# FOXB1 (Forkhead box protein B1) in Homo sapiens

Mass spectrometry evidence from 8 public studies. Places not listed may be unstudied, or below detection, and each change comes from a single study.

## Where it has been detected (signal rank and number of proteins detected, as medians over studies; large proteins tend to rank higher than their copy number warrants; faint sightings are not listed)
  neural progenitor cells; rank 4400 of 7500 (2 studies, 4200 to 4600)
  Flp-In T-REx 293 cells; rank 5200 of 8300 (1 study)
  HEK293 cells; rank 6000 of 8700 (1 study)

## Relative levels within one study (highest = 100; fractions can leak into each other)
  COG-LL-332h cells 100, CCRF-HSB-2 cells 72, TALL-104 cells 70, MOLT-17 cells 56, down to COG-LL-394h cells 17

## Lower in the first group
  iPSC-derived endothelial cells (day 21) vs undifferentiated iPSCs — human iPSC-derived endothelial cells vs human induced pluripotent stem cells — quantified only in iPSC (n=3)

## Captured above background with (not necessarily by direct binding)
  PU.1-BirA vs NLS-BirA — BirA fusion streptavidin pull-downs from human CTV-1 cells — 6.7× (n=3)
  PU.1 ΔQ-BirA vs NLS-BirA — BirA fusion streptavidin pull-downs from human CTV-1 cells — 5.9× (n=3)
  MAFG miniTurbo pull-down (DMSO) vs NLS-miniTurbo control — streptavidin pull-downs of biotinylated proteins from human HEK293T cells expressing miniTurbo fusions — quantified only in MAFG DMSO (n=2)